Os05g0362500, Os05g0362500 protein, Oryza sativa

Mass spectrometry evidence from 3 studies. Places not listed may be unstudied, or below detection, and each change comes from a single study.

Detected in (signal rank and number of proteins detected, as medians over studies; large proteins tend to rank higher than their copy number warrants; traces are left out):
* seedling; no. 1300 of 4200 (1 study)
* seed; no. 2200 of 6000 (1 study)
* leaf; no. 2800 of 7700 (2 studies, 2500 to 3100)